== Danio rerio rnmt (mRNA cap guanine-N(7) methyltransferase) [Q1MTD3] ==

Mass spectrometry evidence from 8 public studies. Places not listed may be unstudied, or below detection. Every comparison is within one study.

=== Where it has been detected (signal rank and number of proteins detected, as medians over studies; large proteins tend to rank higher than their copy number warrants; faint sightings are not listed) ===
- larva | no. 1400 of 3500 (2 studies, 600 to 2200)
- liver | no. 1800 of 5200 (1 study)
- embryo | no. 2000 of 5700 (2 studies, 1500 to 2500)
- PAC2 cells | no. 2300 of 6400 (1 study)
- atrium | no. 2200 of 5300 (1 study)
- ventricle | no. 2400 of 5000 (1 study)
- larval trunk | no. 3700 of 6800 (1 study)